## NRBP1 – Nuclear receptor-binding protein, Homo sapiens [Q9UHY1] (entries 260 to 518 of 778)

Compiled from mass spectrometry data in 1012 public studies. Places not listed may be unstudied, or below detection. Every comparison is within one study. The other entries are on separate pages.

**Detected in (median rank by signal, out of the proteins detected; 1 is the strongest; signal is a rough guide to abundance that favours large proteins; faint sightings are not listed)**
* iPS cells [#2500 of 7100 (2 studies, 2400 to 2600)]
* DU145 cells [#2300 of 6200 (2 studies, 2300 to 2400)]
* cartilage chondrocytes [#1600 of 3100 (1 study)]
* urothelial tumoroids [#1800 of 3800 (1 study)]
* brown adipocytes [#1600 of 3100 (1 study)]
* H1975 cells [#1600 of 3000 (1 study)]
* H441 cells [#2600 of 7700 (2 studies, 2500 to 2800)]
* neuroblastoma cells [#1900 of 3800 (1 study)]
* myotubes [#1800 of 3500 (2 studies, 1200 to 2300)]
* THP-1 macrophages (Homo sapiens with Vaccinia virus) [#2600 of 7200 (1 study)]
* OCI cells [#1600 of 2900 (1 study)]
* pancreatic duct-like organoids [#2200 of 5200 (2 studies, 1600 to 2700)]
* iPSC-derived microglia [#2400 of 6500 (3 studies, 1900 to 3500)]
* liver endothelial cells [#2800 of 8400 (1 study)]
* HAP1 cells [#2500 of 7100 (11 studies, middle half 2000 to 3200)]
* SNU-387 cells [#2400 of 6300 (2 studies, 2300 to 2500)]
* hematopoietic stem cells [#1800 of 3500 (1 study)]
* esophagus [#2300 of 5800 (3 studies, 1000 to 3800)]
* adipose-derived stem cells [#1700 of 3100 (1 study)]
* iPSC-derived cardiomyocyte differentiation culture [#2000 of 4400 (1 study)]
* umbilical vein endothelial cells [#2300 of 5600 (4 studies, 1700 to 2800)]
* brain microvascular endothelial cells [#2100 of 4900 (5 studies, 1300 to 2300)]
* HCA2 fibroblasts [#1300 of 2000 (1 study)]
* occipital cortex [#1900 of 3800 (1 study)]
* HFFF2 cells [#2500 of 6700 (1 study)]
* monocyte-derived macrophages [#2300 of 5700 (5 studies, 1600 to 2700)]
* granulosa cells [#2100 of 4600 (3 studies, 1800 to 2600)]
* AC16 cells [#2500 of 6500 (2 studies, 2000 to 3000)]
* kidney endothelial cells [#2800 of 8500 (1 study)]
* umbilical cord blood [#1400 of 2200 (1 study)]
* LM3 cells [#2200 of 5300 (1 study)]
* pancreatic β-like cell spheroids [#1500 of 2400 (1 study)]
* exocrine pancreas parenchyma [#2400 of 5900 (1 study)]
* RS4;11 cells [#2300 of 5800 (1 study)]
* foreskin fibroblasts [#1700 of 3000 (3 studies, 950 to 3200)]
* blood outgrowth endothelial cells [#2800 of 8300 (1 study)]
* MDA-MB-231-LM2 cells [#2300 of 5600 (1 study)]
* MCF10A cells [#2500 of 6400 (6 studies, 1500 to 3600)]
* HFFF2 cells (Homo sapiens with Human betaherpesvirus 5) [#2500 of 6800 (1 study)]
* THP-1 cells (Homo sapiens with Mycobacterium marinum) [#1700 of 3100 (1 study)]
* hTERT RPE-1 cells [#2600 of 7100 (3 studies, 1200 to 2700)]
* neural progenitor cells [#2600 of 7300 (3 studies, 1700 to 2700)]
* brain endothelial cells [#2800 of 8500 (1 study)]
* OE19 cells [#1800 of 3200 (1 study)]
* colorectal cancer organoids [#2500 of 6300 (2 studies, 2300 to 2700)]
* giant cell tumor of bone cells [#2600 of 7000 (1 study)]
* THP-1 macrophages [#2200 of 4800 (8 studies, middle half 1700 to 2400)]
* NALM-6 cells [#2800 of 8100 (1 study)]
* peripheral blood leukemia cells [#2300 of 5600 (3 studies, 2200 to 2600)]
* MelJuSo cells [#2200 of 5000 (2 studies)]
* SEM cells [#2800 of 8100 (1 study)]
* HFF-1 cells (Homo sapiens with Human betaherpesvirus 5) [#2200 of 5100 (1 study)]
* SGBS preadipocytes [#1600 of 2600 (1 study)]
* TT cells [#2800 of 8100 (1 study)]
* T cells [#2000 of 4000 (5 studies, 1700 to 2500)]
* podocytes [#1500 of 2400 (1 study)]
* Ishikawa cells [#2300 of 5400 (2 studies, 1700 to 2900)]
* NCI-H660 cells [#3000 of 9500 (1 study)]
* K029A cells [#2500 of 6300 (1 study)]
* HT-29 cells [#3000 of 9100 (3 studies, 2400 to 3100)]
* LGG275 astrocytoma cells [#2300 of 5300 (1 study)]
* Ramos cells [#2300 of 5500 (4 studies, 2000 to 2600)]
* dorsolateral prefrontal cortex [#1700 of 2800 (1 study)]
* ACHN cells [#1800 of 3400 (1 study)]
* sputum [#1600 of 2600 (1 study)]
* EGI-1 cells [#2400 of 5800 (1 study)]
* metastatic pancreatic ductal adenocarcinoma tumor [#2700 of 7000 (1 study)]
* intestinal epithelial cell monolayers [#2400 of 5500 (1 study)]
* RPTEC/TERT1 cells [#1700 of 2700 (1 study)]
* cultured cancer cells [#2900 of 8300 (1 study)]
* ARPE-19 cells [#2600 of 6600 (2 studies, 2300 to 2900)]
* T47D cells [#2200 of 4800 (7 studies, 1400 to 4200)]
* U1 cells (Homo sapiens with Human immunodeficiency virus 1) [#2600 of 6400 (1 study)]
* HGEK-16 gingival keratinocytes (Homo sapiens with Aggregatibacter actinomycetemcomitans) [#1800 of 3300 (1 study)]
* brain [#2200 of 4900 (4 studies, 1600 to 2500)]
* embryonic stem cells [#2700 of 7200 (5 studies, 2400 to 3900)]
* HL-60 cells [#2400 of 5500 (4 studies, 2000 to 2900)]
* IMR-32 cells [#1800 of 3200 (1 study)]
* SK-N-BE(2)-C cells [#2200 of 4700 (1 study)]
* DKFZ-BT66 cells [#2400 of 5700 (1 study)]
* SK-BR-3 cells [#2400 of 5700 (2 studies, 2300 to 2600)]
* PL-21 cells [#2500 of 5700 (1 study)]
* iPSC-derived cardiac cells [#2700 of 6800 (1 study)]
* astrocytes (Homo sapiens with Severe acute respiratory syndrome coronavirus 2) [#2400 of 5600 (1 study)]
* H1792 cells [#1800 of 2900 (1 study)]
* NT2-D1 cells [#2300 of 4800 (1 study)]
* trophoblast stem cells [#2400 of 5200 (2 studies, 1400 to 3300)]
* lung adenocarcinoma cells [#2800 of 7100 (2 studies, 2600 to 2900)]
* SKM-1 cells [#2500 of 6000 (1 study)]
* ovarian tumor [#2800 of 7300 (3 studies, 2400 to 3600)]
* adipose tissue mast cells [#1800 of 3000 (1 study)]
* CD8+ CAR-T cells [#2600 of 6400 (1 study)]
* UPMM3 cells [#1900 of 3200 (1 study)]
* aortic smooth muscle cells [#2400 of 5300 (1 study)]
* PSN1 cells [#3100 of 8900 (1 study)]
* OCI-AML5 cells [#2500 of 5900 (1 study)]
* HEK293 Flp-In cells [#3000 of 8400 (1 study)]
* AC16 cells (Homo sapiens with Severe acute respiratory syndrome coronavirus 2) [#2200 of 4400 (1 study)]
* Jurkat cells [#2700 of 6700 (12 studies, middle half 2300 to 3300)]
* T-REx-293 cells [#2800 of 7100 (2 studies, 2400 to 3200)]
* dentate gyrus [#2300 of 4900 (1 study)]
* placenta [#1700 of 2500 (1 study)]
* induced regulatory T cells [#2000 of 3500 (1 study)]
* left ventricle myocardium [#1700 of 2700 (1 study)]
* MOLM-13 cells [#2900 of 7600 (2 studies, 2700 to 3100)]
* LOUCY cells [#2000 of 3600 (1 study)]
* SD-1 cells [#2500 of 5700 (1 study)]
* ovary [#2000 of 3600 (2 studies, 1400 to 2600)]
* substantia nigra [#2400 of 5000 (2 studies)]
* hepatic progenitor cells [#1900 of 3400 (1 study)]
* KG-1 cells [#2600 of 6000 (1 study)]
* HCT116 cells [#2600 of 6000 (25 studies, middle half 2200 to 3100)]
* MDA-MB-231 cells [#2400 of 4900 (27 studies, middle half 1800 to 2900)]
* UM-UC-3 cells [#2400 of 5200 (1 study)]
* BT-20 cells [#2600 of 6000 (2 studies, 1600 to 3600)]
* leukemic stem/progenitor cells [#3000 of 7800 (1 study)]
* UPMM2 cells [#1800 of 3000 (1 study)]
* HEK293T cells [#2500 of 5700 (37 studies, middle half 1800 to 3100)]
* MM6 cells [#2600 of 5900 (1 study)]
* Caki-1 cells [#1800 of 2800 (2 studies, 1500 to 2000)]
* A549-ACE2 cells (Homo sapiens with Severe acute respiratory syndrome-related coronavirus) [#2600 of 5700 (1 study)]
* pancreatic cancer cell lines [#2000 of 3500 (1 study)]
* ChiPS4 cells [#2100 of 3900 (1 study)]
* Calu-3 cells (Homo sapiens with Severe acute respiratory syndrome coronavirus 2) [#2900 of 7400 (4 studies, 1700 to 3800)]
* aortic endothelial cells [#2700 of 6100 (2 studies, 2300 to 3000)]
* MDA-MB-468 cells [#2700 of 6200 (4 studies, 1800 to 3300)]
* myocardium [#2600 of 6000 (1 study)]
* low-density neutrophils [#1900 of 3200 (1 study)]
* bladder cancer cell lines [#2400 of 4900 (1 study)]
* SK-HEP-1 cells [#2100 of 3600 (1 study)]
* paraganglioma [#2000 of 3500 (1 study)]
* HGEK-16 gingival keratinocytes [#1900 of 3100 (1 study)]
* iPSC-derived neural cells [#3100 of 8300 (1 study)]
* SCC13 cells [#2300 of 4400 (1 study)]
* OVCAR-3 cells [#3200 of 8700 (2 studies, 2200 to 4200)]
* A549 cells [#2800 of 6500 (24 studies, middle half 2200 to 3400)]
* CD4+CCR6+ T cells [#2400 of 5000 (1 study)]
* HBEC3-KT cells [#2400 of 4600 (1 study)]
* Patu-T cells [#1800 of 2800 (1 study)]
* colorectal tumor [#2700 of 6100 (3 studies, 2400 to 4100)]
* fibroblasts [#2600 of 5700 (6 studies, 1200 to 3900)]
* OE33 cells [#2300 of 4600 (2 studies, 1900 to 2800)]
* HK-2 cells (Homo sapiens with Severe acute respiratory syndrome coronavirus 2) [#2300 of 4300 (1 study)]
* HGEK-16 gingival keratinocytes (Homo sapiens with Aggregatibacter aphrophilus) [#2000 of 3300 (1 study)]
* Caco-2 cells (Homo sapiens with Severe acute respiratory syndrome coronavirus 2) [#2400 of 4900 (3 studies, 2400 to 3500)]
* SK-N-BE(2) cells [#2800 of 6600 (2 studies, 2100 to 3500)]
* SK-N-SH cells [#2000 of 3300 (1 study)]
* DLD-1 cells [#2900 of 6600 (5 studies, 2200 to 3100)]
* UT-7 cells [#2700 of 5900 (1 study)]
* JSQ-3 cells [#2000 of 3300 (1 study)]
* right atrium [#2500 of 5200 (2 studies, 2200 to 2900)]
* Tig120 fibroblasts [#2100 of 3500 (1 study)]
* high-grade glioma [#2400 of 4600 (1 study)]
* A1847 cells [#2300 of 4400 (1 study)]
* iPSC-derived macrophages [#2600 of 5300 (3 studies, 1900 to 3100)]
* ECRF24 cells [#2000 of 3300 (1 study)]
* head and neck squamous cell carcinoma tumor [#3400 of 9200 (1 study)]
* Huh7 cells (Homo sapiens with SARS coronavirus) [#2800 of 6500 (1 study)]
* astrocytes (Homo sapiens with Human immunodeficiency virus 1 with Severe acute respiratory syndrome coronavirus 2) [#2600 of 5600 (1 study)]
* HPNE cells [#2500 of 4900 (1 study)]
* left ventricle [#2700 of 5600 (4 studies, 2200 to 3100)]
* mitral valve [#1900 of 3000 (1 study)]
* iPSC-derived astrocytes [#2900 of 6800 (4 studies, 1600 to 3600)]
* Purkinje cells [#2100 of 3400 (1 study)]
* HPAF-II cells [#2500 of 4900 (1 study)]
* olfactory bulb [#1900 of 2700 (1 study)]
* MV4-11 cells [#2800 of 6300 (6 studies, 1100 to 4300)]
* OPM-2 cells [#3200 of 8100 (1 study)]
* cardiac microtissue [#2100 of 3300 (1 study)]
* right ventricle myocardium [#1800 of 2600 (1 study)]
* HGEK-16 gingival keratinocytes (Homo sapiens with Aggregatibacter aphrophilus with Aggregatibacter actinomycetemcomitans) [#2100 of 3300 (1 study)]
* femoral artery [#2200 of 3600 (1 study)]
* entorhinal cortex [#2500 of 4800 (1 study)]
* hippocampal graft (Homo sapiens with Mus musculus) [#3100 of 7600 (1 study)]
* JJN-3 cells [#3300 of 8400 (1 study)]
* OCI-AML2 cells [#2600 of 5200 (2 studies, 2300 to 2900)]
* bronchoalveolar lavage fluid [#2500 of 4600 (1 study)]
* dermal microvascular endothelial cells [#3000 of 6700 (2 studies, 2400 to 3600)]
* OCI-AML3 cells [#2400 of 4300 (3 studies, 1900 to 2500)]
* parietal cortex [#2200 of 3700 (1 study)]
* Capan-2 cells [#2500 of 4900 (1 study)]
* skin mast cells [#2000 of 2900 (1 study)]
* macrophages [#2300 of 3900 (1 study)]
* endometrium [#2300 of 4000 (1 study)]
* MOLT-4 cells [#2700 of 5600 (2 studies, 2500 to 3000)]
* HepG2 cells [#3200 of 7700 (13 studies, middle half 2800 to 3700)]
* pluripotent stem cells [#2700 of 5600 (1 study)]
* SH-SY5Y cells [#3200 of 7500 (12 studies, middle half 2300 to 3900)]
* enteroids [#2900 of 6300 (1 study)]
* SK-N-SH cells (Homo sapiens with West Nile virus) [#2100 of 3200 (1 study)]
* ML-2 cells [#2800 of 5800 (1 study)]
* Huh7 cells [#3100 of 7400 (9 studies, middle half 2400 to 3900)]
* anterior lens capsule [#2700 of 5500 (1 study)]
* kidney tubular epithelial cells [#3500 of 9200 (1 study)]
* adrenal gland [#3000 of 6900 (2 studies, 2300 to 3800)]
* olfactory neuroepithelial cells [#2000 of 2900 (1 study)]
* colon submucosa/wall [#2000 of 3000 (1 study)]
* naive pluripotent stem cells [#2400 of 4300 (1 study)]
* KG-1a cells [#2800 of 6000 (1 study)]
* SK-N-SH cells (Homo sapiens with Japanese encephalitis virus) [#2100 of 3200 (1 study)]
* mesangial cells [#3000 of 6800 (1 study)]
* prefrontal cortex [#3400 of 8500 (1 study)]
* mobilized peripheral blood CD34+ cells [#3400 of 8300 (1 study)]
* activated CD4+ T cells [#2200 of 3400 (1 study)]
* A549 cells (Homo sapiens with Severe acute respiratory syndrome coronavirus 2) [#2400 of 4100 (4 studies, 1300 to 4900)]
* MM.1S cells [#3000 of 6400 (6 studies, 1700 to 3700)]
* HepAD38 cells [#2500 of 4400 (1 study)]
* HEK293 cells [#3000 of 6700 (38 studies, middle half 2300 to 3700)]
* KM12L4a cells [#2800 of 5600 (1 study)]
* prostate cancer cells [#3400 of 8400 (2 studies, 2800 to 4000)]
* glioblastoma tumor [#2100 of 3100 (1 study)]
* SW480 cells [#3100 of 6900 (7 studies, 1300 to 3600)]
* peripheral blood AML blasts [#2800 of 5500 (1 study)]
* vertebra [#2800 of 5700 (1 study)]
* gastric cancer cell lines [#3200 of 7500 (1 study)]
* KMS-34 cells [#2600 of 4700 (1 study)]
* H4 neuroglioma cells [#2200 of 3500 (1 study)]
* imBMEP-A cells [#2200 of 3500 (1 study)]
* cancer cell lines [#3100 of 6900 (2 studies, 2300 to 4000)]
* JHOC-5 cells [#3100 of 6900 (2 studies, 2700 to 3600)]
* embryoid bodies [#3200 of 7200 (1 study)]
* Ewing sarcoma xenograft tumors (Homo sapiens with Mus musculus) [#2800 of 5600 (1 study)]
* melanoma [#3200 of 7300 (3 studies, 1700 to 4000)]
* Hs 578T cells [#2800 of 5500 (1 study)]
* monocytes [#2100 of 3000 (3 studies, 1400 to 2100)]
* U937 cells [#2800 of 5400 (6 studies, 980 to 3000)]
* AML cells [#2900 of 5800 (4 studies, 1900 to 3600)]
* colon organoids [#2800 of 5400 (2 studies, 1400 to 4200)]
* limbal epithelial stem cells [#2400 of 4100 (1 study)]
* tumor pericytes [#2800 of 5600 (1 study)]
* KBM-7 cells [#3300 of 7500 (1 study)]
* urinary bladder [#2600 of 4600 (1 study)]
* THP-1 cells [#3000 of 6100 (10 studies, middle half 2600 to 3300)]
* Huh7 xenograft tumor (Homo sapiens with Mus musculus) [#2500 of 4400 (1 study)]
* iPSC-derived midbrain progenitor cells [#3100 of 6700 (1 study)]
* Mono-Mac-6 cells [#3000 of 6000 (1 study)]
* pericytes [#3100 of 6500 (1 study)]
* SK-MEL-28 cells [#4000 of 11000 (1 study)]
* 2102Ep cells [#2200 of 3200 (1 study)]
* colon mucosa [#2700 of 4900 (1 study)]
* kidney cortex [#3100 of 6200 (1 study)]
* HSB-2 cells [#2200 of 3300 (1 study)]
* EOL-1 cells [#3000 of 5900 (1 study)]
* Hep3B2.1-7 cells [#3200 of 6600 (1 study)]
* colorectal adenoma [#3100 of 6300 (2 studies, 2600 to 3600)]
* CD34+ bone marrow cells [#2500 of 4100 (1 study)]
* TEX cells [#3200 of 6800 (1 study)]
* iPSC-derived retinal pigment epithelium [#3400 of 7600 (1 study)]
* hepatocyte-like cells [#2200 of 3300 (1 study)]
* HPB-ALL cells [#2200 of 3200 (1 study)]
* skin [#2400 of 3600 (6 studies, 1200 to 3700)]
* low-grade serous ovarian carcinoma cell lines [#2900 of 5500 (1 study)]
* ALL-SIL cells [#2300 of 3300 (1 study)]
* patient-derived tumoroids [#3200 of 6600 (1 study)]
* LS180 cells [#4100 of 11000 (1 study)]
* pancreatic neuroendocrine neoplasm [#3300 of 7000 (1 study)]
* A549-ACE2 cells (Homo sapiens with Severe acute respiratory syndrome coronavirus 2) [#3100 of 6000 (2 studies, 2700 to 3500)]
* fibroblasts (Homo sapiens with Murine respirovirus) [#3400 of 7300 (1 study)]
* hippocampus [#2700 of 4800 (3 studies, 2500 to 3100)]